Mus musculus Sfn, 14-3-3 protein sigma [O70456]

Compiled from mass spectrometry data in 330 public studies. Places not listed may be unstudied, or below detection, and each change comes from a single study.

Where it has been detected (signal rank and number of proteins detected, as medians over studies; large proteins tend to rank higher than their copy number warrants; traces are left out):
• skin: rank 34 of 2600 (4 studies, 19 to 46)
• cortical thymic epithelial cells: rank 46 of 2900 (1 study)
• cornea: rank 30 of 1000 (2 studies, 25 to 36)
• splenic marginal zone B cells: rank 74 of 4900 (1 study)
• marginal zone B cells: rank 75 of 4900 (1 study)
• tear fluid: rank 40 of 1300 (2 studies, 31 to 50)
• intestinal dendritic cells: rank 30 of 580 (1 study)
• saliva: rank 73 of 2700 (1 study)
• cortex: rank 97 of 4600 (2 studies, 54 to 140)
• cornea (Mus musculus with Homo sapiens): rank 42 of 830 (1 study)
• renal proximal tubule cells: rank 66 of 2000 (1 study)
• back skin: rank 100 of 3600 (1 study)
• small cell lung cancer cells: rank 130 of 5700 (1 study)
• urinary catheter (Mus musculus with Enterococcus faecalis): rank 21 of 140 (1 study)
• colonic mucus: rank 72 of 1500 (1 study)
• peripheral nerve: rank 110 of 2900 (1 study)
• distal colon: rank 160 of 6000 (1 study)
• femur: rank 160 of 6200 (1 study)
• forearm bone: rank 170 of 6400 (1 study)
• ear dermis: rank 96 of 2000 (1 study)
• forepaw: rank 130 of 3500 (1 study)
• pelvis: rank 170 of 6100 (1 study)
• blastocyst: rank 150 of 4200 (5 studies, 80 to 400)
• large intestine: rank 210 of 7300 (1 study)
• back skin dermis: rank 120 of 1900 (1 study)
• oral lavage: rank 40 of 200 (1 study)
• peritoneal mast cells: rank 190 of 4700 (1 study)
• proximal colon: rank 220 of 5900 (1 study)
• calvaria: rank 200 of 4600 (1 study)
• cortical cultures: rank 190 of 4200 (1 study)
• LM3 cells: rank 230 of 5800 (1 study)
• nucleus pulposus: rank 200 of 4300 (1 study)
• stomach: rank 290 of 7700 (3 studies, 100 to 630)
• morula: rank 170 of 2400 (4 studies, 75 to 500)
• tendon: rank 180 of 2300 (1 study)
• cortical cultures (Mus musculus with Human alphaherpesvirus 1): rank 240 of 4100 (1 study)
• small intestine: rank 280 of 5200 (3 studies, 220 to 460)
• cultured microglia: rank 370 of 7000 (1 study)
• colon enterocytes: rank 180 of 1500 (1 study)
• intestine: rank 350 of 6000 (4 studies, 110 to 740)
• peritoneal exudate cells: rank 310 of 4700 (1 study)
• colon absorptive progenitor cells: rank 180 of 1600 (1 study)
• CD8+ T cells: rank 380 of 6700 (9 studies, middle half 180 to 1900)
• microglia: rank 370 of 6000 (5 studies, 86 to 1600)
• forebrain: rank 420 of 7600 (1 study)
• cecum: rank 320 of 4200 (1 study)
• mammary tumor cells: rank 260 of 2700 (1 study)
• motor cortex: rank 230 of 2100 (1 study)
• EpH4 cells: rank 210 of 1800 (1 study)
• peritoneal macrophages: rank 430 of 6800 (1 study)
• rectus femoris muscle: rank 270 of 2700 (1 study)
• colon crypt stem cells: rank 210 of 1600 (1 study)
• thymus: rank 480 of 7900 (2 studies, 400 to 570)
• amniotic fluid: rank 130 of 530 (1 study)
• splenic red pulp macrophages: rank 450 of 6400 (1 study)
• gastruloids: rank 410 of 5000 (1 study)
• soleus muscle: rank 300 of 2700 (5 studies, 160 to 1600)
• intestinal crypts: rank 360 of 3800 (2 studies, 220 to 500)
• calvarial osteoblasts: rank 410 of 4800 (1 study)
• colon (Mus musculus with Citrobacter rodentium): rank 410 of 4700 (1 study)
• orthotopic ovarian tumor: rank 180 of 930 (1 study)
• oocytes and preimplantation embryos: rank 320 of 2600 (1 study)
• posterior presomitic mesoderm: rank 560 of 7400 (1 study)
• neural retina: rank 520 of 6200 (2 studies, 260 to 790)
• abscess interface (Mus musculus with Staphylococcus aureus): rank 310 of 2200 (1 study)
• colon tuft cells: rank 200 of 830 (1 study)
• Purkinje cells: rank 350 of 2600 (1 study)
• 8-cell embryo: rank 300 of 1900 (4 studies, 150 to 1100)
• kidney cortex: rank 300 of 1800 (1 study)
• spermatocytes: rank 610 of 7000 (1 study)
• skeletal muscle fibers: rank 320 of 1800 (1 study)
• bronchoalveolar lavage fluid: rank 330 of 1900 (2 studies, 180 to 470)
• alveolar macrophages: rank 480 of 4000 (1 study)
• intestinal organoids: rank 540 of 4600 (3 studies, 290 to 2300)
• pancreatic cancer organoids: rank 580 of 5100 (1 study)
• striatum: rank 470 of 3300 (4 studies, 170 to 3400)
• CD4+ T cells: rank 660 of 6100 (7 studies, 77 to 2300)
• CGR8 cells: rank 660 of 6000 (1 study)
• colon: rank 500 of 3300 (12 studies, middle half 270 to 590)
• BV-2 cells: rank 690 of 6200 (3 studies, 150 to 820)
• ileum: rank 360 of 1600 (3 studies, 220 to 870)
• jejunum: rank 610 of 4500 (4 studies, 310 to 1300)
• liver sinusoidal endothelial cells: rank 740 of 6500 (1 study)
• intestinal epithelial cells: rank 790 of 7300 (1 study)
• prostate: rank 520 of 3100 (2 studies, 400 to 640)
• oocytes: rank 450 of 2000 (3 studies, 80 to 1400)
• colon secretory progenitor cells: rank 330 of 1100 (1 study)
• embryonic stem cells: rank 700 of 4900 (25 studies, middle half 290 to 960)
• spleen: rank 770 of 5700 (8 studies, middle half 440 to 980)
• trachea: rank 370 of 1300 (1 study)
• kidney medullary cells: rank 680 of 4200 (1 study)
• colon epithelial cells: rank 730 of 4700 (5 studies, 310 to 1200)
• ileum (Mus musculus with Schistosoma mansoni): rank 380 of 1100 (1 study)
• anterior presomitic mesoderm: rank 1100 of 7500 (1 study)
• spleen B cells: rank 970 of 5900 (2 studies, 480 to 1500)
• kidney abscess (Mus musculus with Staphylococcus aureus): rank 580 of 2100 (1 study)
• small intestine epithelium: rank 910 of 4200 (2 studies, 640 to 1200)
• head: rank 1100 of 5800 (1 study)
• subcutaneous white adipose tissue: rank 1100 of 6100 (1 study)
• cecal contents (microbial community with Mus musculus): rank 620 of 1800 (1 study)
• pluripotent stem cells: rank 1200 of 7000 (1 study)
• tail tendon: rank 720 of 2300 (1 study)
• testis: rank 1300 of 7200 (5 studies, 300 to 2700)
• colon epithelium (Mus musculus with Citrobacter rodentium): rank 1200 of 6300 (1 study)
• cerebrospinal fluid: rank 660 of 1900 (2 studies, 340 to 980)
• activated splenocytes: rank 1100 of 5000 (1 study)
• mIMCD-3 cells: rank 1100 of 5100 (2 studies, 780 to 1500)
• seminal vesicle: rank 390 of 560 (1 study)
• type II pneumocytes: rank 670 of 1600 (1 study)
• somites: rank 1500 of 7500 (1 study)
• feces (microbial community with Mus musculus): rank 470 of 750 (1 study)
• Paneth cells: rank 1200 of 4600 (1 study)
• B cells: rank 1400 of 6000 (3 studies, 260 to 3800)
• glomerulus: rank 1100 of 4000 (3 studies, 350 to 2700)
• medial prefrontal cortex: rank 880 of 2400 (1 study)
• alveolar type 2 cells: rank 1100 of 3700 (1 study)
• blood plasma: rank 700 of 1400 (3 studies, 620 to 830)
• Paneth cells (Mus musculus with Salmonella enterica): rank 1300 of 4600 (1 study)
• mini-oocytes: rank 1600 of 6000 (1 study)
• spermatogonia: rank 1500 of 5900 (2 studies, 190 to 2900)
• rod photoreceptors: rank 650 of 1100 (1 study)
• lung: rank 1400 of 5000 (18 studies, middle half 870 to 2100)
• activated B cells: rank 1800 of 7800 (2 studies, 1100 to 2500)
• urine: rank 930 of 2000 (1 study)
• T cells: rank 1500 of 5500 (2 studies, 570 to 2500)
• kidney (Mus musculus with Mouse kidney parvovirus): rank 980 of 2100 (1 study)
• hepatocytes: rank 1600 of 5400 (2 studies, 1000 to 2200)
• reticulocytes: rank 1100 of 2700 (1 study)
• cecal submucosal edema: rank 1000 of 2100 (1 study)
• round spermatids: rank 1800 of 6100 (2 studies, 1700 to 1800)
• embryo: rank 1700 of 5400 (2 studies, 750 to 2600)
• blood basophils: rank 1500 of 3700 (1 study)
• brain endothelial cells: rank 1600 of 4300 (3 studies, 340 to 4400)
• liver: rank 2000 of 5700 (22 studies, middle half 650 to 3400)
• kidney: rank 1900 of 5200 (19 studies, middle half 1300 to 2400)
• pancreatic epithelial cells: rank 2000 of 5400 (1 study)
• full-grown oocytes: rank 1700 of 3800 (2 studies, 1100 to 2400)
• embryo head: rank 2400 of 7400 (1 study)
• cortical neurons: rank 2000 of 5100 (2 studies, 110 to 4000)
• nucleus accumbens: rank 2100 of 5400 (1 study)
• pulmonary artery smooth muscle cells: rank 1400 of 2200 (1 study)
• lung tumor: rank 2100 of 5000 (2 studies, 1900 to 2300)
• embryonic fibroblasts: rank 2500 of 6400 (12 studies, middle half 910 to 3300)
• spleen T cells: rank 1800 of 3300 (1 study)
• 2-cell embryo: rank 1500 of 2200 (1 study)
• induced regulatory T cells: rank 2000 of 3800 (1 study)
• submandibular gland: rank 2000 of 3600 (1 study)
• LLC cells: rank 2600 of 5500 (1 study)
• hepatoma cells: rank 3300 of 8600 (1 study)
• retina: rank 2600 of 5300 (4 studies, 140 to 4200)
• pancreas: rank 3200 of 7400 (2 studies, 2400 to 4100)
• kidney tubules: rank 2900 of 6100 (2 studies, 2900 to 3000)
• muscle: rank 2200 of 3500 (1 study)
• gastric epithelial cells: rank 2600 of 4400 (1 study)
• diaphragm: rank 3100 of 6100 (1 study)
• MH22a cells: rank 3100 of 6300 (1 study)
• ovary: rank 3800 of 7900 (1 study)
• sublingual gland: rank 2700 of 3900 (1 study)
• B16 cells: rank 3200 of 5600 (1 study)
• cortical GFP-negative cells: rank 3200 of 4700 (1 study)
• astrocytes: rank 3700 of 6100 (1 study)
• Th17 cells: rank 3800 of 6000 (1 study)
• IMG microglial cells: rank 4600 of 8300 (1 study)
• MIN6 cells: rank 5400 of 8300 (1 study)
• mammary xenograft tumor (Homo sapiens with Mus musculus): rank 5700 of 8300 (1 study)

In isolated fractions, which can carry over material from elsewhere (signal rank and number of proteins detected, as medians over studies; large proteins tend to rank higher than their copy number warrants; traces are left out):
• stem cells, chromatin: rank 66 of 4300 (1 study)
• gonadal white adipocytes, culture medium: rank 120 of 6900 (1 study)
• dental epithelium, nucleus: rank 68 of 2000 (1 study)
• cortical cultures, culture medium: rank 81 of 2500 (1 study)
• cortical cultures, culture medium (Mus musculus with Human alphaherpesvirus 1): rank 83 of 2600 (1 study)
• cultured cancer cell lines, extracellular vesicles: rank 62 of 1400 (1 study)
• astrocytes, culture medium: rank 110 of 3400 (1 study)
• TKE2 cells, extracellular vesicles: rank 81 of 1200 (1 study)
• dental epithelium, cytoplasm: rank 76 of 790 (1 study)
• keratinocytes, culture medium: rank 55 of 330 (1 study)
• pancreatic cancer cells, culture medium: rank 190 of 2800 (1 study)
• embryonic fibroblasts, cytoplasm: rank 180 of 2000 (1 study)
• embryonic stem cells, cytosol: rank 250 of 3300 (1 study)
• bone marrow-derived macrophages, culture medium: rank 160 of 1200 (1 study)
• mast cells, secretome: rank 95 of 340 (1 study)
• embryonic fibroblasts, culture medium: rank 180 of 1000 (1 study)
• mast cell intracellular traps, secretome: rank 120 of 440 (1 study)
• epiblast stem cells, chromatin: rank 370 of 4000 (1 study)
• lung, soluble fraction: rank 260 of 1900 (1 study)
• MIN6 cells, extracellular vesicles: rank 240 of 1100 (1 study)
• lung, insoluble fraction: rank 380 of 2000 (1 study)
• embryonic fibroblasts, membranes: rank 580 of 3700 (1 study)
• embryonic stem cells, nucleus: rank 680 of 4200 (1 study)
• embryonic stem cells, mitotic chromosomes: rank 610 of 3100 (1 study)
• embryonic stem cells, chromatin: rank 760 of 3200 (1 study)
• brown adipose tissue, mitochondria: rank 910 of 4300 (1 study)
• early differentiated embryonic stem cells, chromatin: rank 1100 of 4200 (1 study)
• lung, nuclear extract: rank 1800 of 7400 (1 study)

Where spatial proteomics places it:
• cytosol: E14TG2a cells, RAW264.7 cells

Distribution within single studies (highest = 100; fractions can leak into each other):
• spleen 100, lung 38
• blastocyst 100, morula 81, 8-cell embryo 36, 4-cell embryo 11, down to late 1-cell embryo 3
• microglia 100, cultured microglia 99, BV-2 cells 27
• kidney 100, brain 54, liver 36
• stomach 100, large intestine 79, small intestine 43, subcutaneous white adipose tissue 15, down to kidney 2
• posterior presomitic mesoderm 100, anterior presomitic mesoderm 41, somites 25
• fractions of 4T1 cells: motile vesicles 100, blebbisomes 81, large extracellular vesicles 71, 2800 g pellet 60, down to small extracellular vesicles 18

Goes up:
• 8-cell embryo vs 4-cell embryo, in mouse oocytes and preimplantation embryos: 3.2x (n=3)
• day 17 vs day 15, in amniotic fluid of mouse fetuses: 5.5x (n=3)
• day 17 vs day 11, in amniotic fluid of mouse fetuses: 5.2x (n=3)
• rapamycin vs no rapamycin, both with anti-IgM + anti-CD40 + IL-4, in primary B cells from mouse lymph nodes, activated in culture: 1.8x (n=3)
• MYCi361 vs untreated, both activated, in primary B cells from mouse lymph nodes: 1.6x (n=3)
• D-alpha-hydroxybutyrate vs control, in activated CD8+ T cells isolated from spleen and lymph nodes of mice: 5.7x (n=3)
• 6 h of epiblast-like cell induction vs untreated, in mouse embryonic stem cells (E14TG2a) differentiated towards epiblast-like cells: 2x (n=4)
• 24 h of epiblast-like cell induction vs untreated, in mouse embryonic stem cells (E14TG2a) differentiated towards epiblast-like cells: 1.7x (n=4)
• serum/LIF steady state vs 2iL ground state, in mouse E14Tg2a embryonic stem cells: 4.9x (n=3)
• epiblast-like stem cells (72 h) vs 2iL ground state, in mouse E14Tg2a embryonic stem cells: 1.5x (n=3)
• 2iL to serum/LIF for 1 day vs 2iL, in mouse E14Tg2a embryonic stem cells: 3.7x (n=3)
• 2iL to serum/LIF for 3 days vs 2iL, in mouse E14Tg2a embryonic stem cells: 1.6x (n=3); this study has 2 more such comparisons
• XO vs XX wild type, in female 1.8 XX mouse embryonic stem cells: 1.5x (n=6)
• Klhl13 and Dusp9 heterozygous deletion vs XX wild type, in female 1.8 XX mouse embryonic stem cells: 2.5x (n=6)
• dTAG degrader (6 h) vs control, in acid-extracted histone fraction of Hdac1/2-deleted mouse embryonic stem cells expressing HDAC1-FKBP12(F36V): 4.3x (n=4)
• 50 nM rapamycin (40 h) vs DMSO in Ctu1 knockout cells, in mouse EPP2 pancreatic cancer cells with doxycycline-induced Cas9: 2.1x (n=5)
• 18 months vs 10 weeks of age, in frontal cortex of wild-type mice: 2.4x (n=4)
• TGFB1 vs untreated, in wild-type hepatocytes, in conditioned medium (secretome) of cultured wild-type mouse hepatocytes: 3.6x (n=4)
• TGFB1 vs untreated, in c-Rel knockout hepatocytes, in conditioned medium (secretome) of cultured c-Rel knockout mouse hepatocytes: 3.9x (n=4)
• Lrrc58 siRNA B vs scramble siRNA, in primary hepatocytes isolated from mouse liver, cultured: 1.4x (n=5)
• unilateral ureteral obstruction vs sham operation, in kidney of adult mice: 5.8x (n=5)
• sepsis-associated acute kidney injury vs sepsis without kidney injury, both 24 h after LPS, in kidney of adult male C57BL/6 mice: 1.9x (n=6)
• ischemia-reperfusion injury vs sham, both on control diet, in kidney of male mice: 2.9x (n=3)
• ischemia-reperfusion injury vs sham, both on methionine-deprived diet, in kidney of male mice: 2.2x (n=3)
• liver-specific Uox knockout vs control, in kidney of mice with hepatocyte-specific Uox deletion and control mice: 2.4x (n=6)
• late 2-cell embryo vs late 1-cell embryo, in mouse oocytes and preimplantation embryos: 2.2x (n=3)
• hepatocyte-specific HyD-LIR-Venus expression (Alb-Cre) vs HyD-LIR flox/flox control without Cre, in livers of 5-week-old HyD-LIR flox/flox mice: 84x
• hepatocyte Tsc1 knockout with RagA GTP vs wild type, in livers of adult female mice after 24 h fasting: 1.3x (n=4)
• hepatocyte-specific Atg7 knockout vs control, in cytoplasmic fraction of livers from 3-month-old C57BL/6 mice: 50x
• hepatocyte Atg7 knockout with p62 S351A vs control, in cytoplasmic fraction of livers from 3-month-old C57BL/6 mice: 20x
• Nedd4-2 conditional knockout vs control, both on vehicle food, in lungs of adult mice with doxycycline-inducible Nedd4-2 deletion in lung epithelial cells and littermate controls: 1.8x (n=8)
• LPS plus insulin vs saline control, in lung of adult male C57BL/6 mice: 1.5x (n=3)
• bleomycin-induced fibrosis at day 28 vs healthy day 0, in lung tissue of mice: 2.6x (n=4)
• bleomycin (21 days) vs PBS, in wild type, in lung of adult C57BL/6J mice: 1.9x (n=3)
• tirapazamine-resistant subline (kept in 5 µM tirapazamine) vs parental line, in mouse MH22a hepatoma cells: 1.8x (n=3)
• 4F mini-oocytes (day 21) vs in vivo fully grown oocytes, in oocyte-like cells (mini-oocytes) induced in culture from mouse embryonic stem cells vs fully grown oocytes collected from ovaries of mice: 3.3x (n=3)
• 8F mini-oocytes (day 21) vs in vivo fully grown oocytes, in oocyte-like cells (mini-oocytes) induced in culture from mouse embryonic stem cells vs fully grown oocytes collected from ovaries of mice: 13x (n=3)
• morula vs 8-cell embryo, in mouse oocytes and preimplantation embryos: 2.2x (n=3)
• postnatal day 10 vs day 5, in oocytes isolated from mouse ovaries: 2.3x (n=6)
• cerulein-induced acute pancreatitis vs sham, in pancreas of mice: 2x (n=6)
• Pkp2 conditional knockout vs control, in right ventricle of mice: 1.6x (n=5)
• imiquimod with vehicle gel vs vehicle gel only, in back skin of adult mice: 1.6x (n=6)
• early pachytene vs zygotene spermatocytes, in sorted male germ cells from mouse testis: 1.6x (n=3)
• 4 weeks vs 1 week of age, in spleen of C57BL/6J mice: 3.5x (n=10)
• 8 weeks vs 4 weeks of age, in spleen of C57BL/6J mice: 1.5x (n=10)
• hypoxia vs normoxia, wild type, in murine T cells: 2.4x (n=4)
• NHWD870 (4 mg/kg, 3 weeks) vs untreated, in testis of six-week-old male C57 mice: 1.3x (n=3)
• IL-1β and IL-23 (psoriatic) vs IL-7 alone (homeostatic), in in vitro-expanded IL-17-producing γδ T cells from mouse lymph nodes: 1.6x (n=12)

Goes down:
• activated vs naive, in primary B cells from mouse lymph nodes: 2.5x (n=3)
• LPS and IL-4 (24 h) vs naive, in CD19+ B cells sorted from lymph nodes of adult C57BL/6 mice: 1.6x (n=3)
• 12 days after Trypanosoma brucei brucei infection vs before infection, in control Black mice, in blood plasma of C57BL/6 (Black) mice: 8.6x (n=3)
• LPS (48 h) vs unchallenged, wild type mice, in bronchoalveolar lavage fluid of mice: 3.9x
• LPS (48 h) vs unchallenged, mannose receptor knockout mice, in bronchoalveolar lavage fluid of mice: 6.2x
• 12 weeks high-fat diet vs chow diet, in wild type, in brown adipose tissue of mice: 1.4x (n=4)
• CD3/CD28 activation for 48 h vs non-stimulated, empty vector, in primary CD4+ T cells from mice transduced with an empty vector: 3x (n=4)
• wild-type C. rodentium-attached cells (6 dpi) vs uninfected, in EpCAM+ colonic epithelial cells sorted from distal colon of C57BL/6 mice: 1.5x (n=3)
• CRM12 C. rodentium-attached cells (6 dpi) vs uninfected, in EpCAM+ colonic epithelial cells sorted from distal colon of C57BL/6 mice: 1.4x (n=3)
• C. rodentium-attached vs non-attached cells, wild-type infection at 6 dpi, in EpCAM+ colonic epithelial cells sorted from distal colon of C57BL/6 mice: 1.5x (n=3)
• C. rodentium-attached vs non-attached cells, CRM12 infection at 6 dpi, in EpCAM+ colonic epithelial cells sorted from distal colon of C57BL/6 mice: 1.4x (n=3)
• Beng50 vs untreated, wild-type cells, in cultured mouse cells with wild-type ZNG1: 1.5x (n=4)
• 2i + LIF medium vs serum + LIF medium, in 46C mouse embryonic stem cells: 3.4x (n=2)
• 48 h vs 0 h, in mouse embryonic stem cell-derived gastruloids: 1.6x (n=3)
• 72 h vs 0 h, in mouse embryonic stem cell-derived gastruloids: 2.5x (n=3)
• 96 h vs 0 h, in mouse embryonic stem cell-derived gastruloids: 3.4x (n=3)
• 120 h vs 0 h, in mouse embryonic stem cell-derived gastruloids: 3.4x (n=3)
• methionine-deprived diet vs control diet, both after ischemia-reperfusion injury, in kidney of male mice: 1.7x (n=3)
• advanced NASH (fibrotic) vs normal, in liver of mice: 1.8x (n=8)
• p62 T352A knock-in vs p62 wild type, both with hepatocyte Atg7 knockout, in cytoplasmic fraction of livers from 3-month-old C57BL/6 mice: 30x
• pirfenidone vs vehicle in Nedd4-2 conditional knockout mice, in lungs of adult mice with doxycycline-inducible Nedd4-2 deletion in lung epithelial cells and littermate controls: 1.6x (n=8)
• Ba-EVs (periodontitis model) vs control EVs, in extracellular vesicles from mouse macrophage cultures: 1.3x (n=3)
• Tekt5 knockout vs wild type, in epididymal spermatozoa of adult C57BL/6J mice: 2.7x (n=3)
• zygotene vs leptotene spermatocytes, in sorted male germ cells from mouse testis: 2.7x (n=3)

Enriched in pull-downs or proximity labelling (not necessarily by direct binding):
• anti-NCAPH2 antibody pull-down vs rabbit IgG control, in anti-NCAPH2 antibody (Bethyl A302-276A) pull-downs from mouse E14 embryonic stem cells: 7x (n=4)
• Avi-PLEKHS1 pull-down vs untagged control pull-down, Pten wild type, in streptavidin pull-downs from prostate of mice: 2x (n=2)
• Avi-PLEKHS1 pull-down vs untagged control pull-down, Pten knockout, in streptavidin pull-downs from prostate of mice: 4.6x (n=3)

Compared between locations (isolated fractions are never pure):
• MoVes vs small EVs, in extracellular vesicles from mouse 4T1 breast cancer cells: 5.8x higher (n=3)
• secretory progenitors and deep crypt secretory cells vs stem cells, in Mus musculus: 1.8x lower (n=3)
• GFP-positive interneurons vs GFP-negative cells, both sham, in Mus musculus: 2x higher (n=6)
• cTECs vs mTECs, in Mus musculus: 1.5x higher (n=3)
• heart vs skeletal muscle, in Mus musculus: 1.6x lower (n=4)
• kidney vs brain, in Mus musculus: 1.8x higher (n=2)
• kidney vs liver, ZT4, in Mus musculus nuclear extract: quantified only in Kidney ZT4 (n=3)
• kidney vs liver, ZT7, in Mus musculus nuclear extract: quantified only in Kidney ZT7 (n=3)
• liver vs kidney, in Mus musculus: 2.2x higher (n=4)
• liver vs brain, in Mus musculus: 1.5x lower (n=2)
• lung vs kidney, in Mus musculus: quantified only in lung (n=3)
• lung vs liver, ZT7, in Mus musculus nuclear extract: quantified only in Lung ZT7 (n=3)
• lung vs liver, ZT10, in Mus musculus nuclear extract: quantified only in Lung ZT10 (n=3)
• posterior PSM vs anterior PSM, in Mus musculus: 2.3x higher (n=3)
• epithelial cell-enriched fraction vs whole jejunum tissue, in Mus musculus: 1.6x lower (n=9)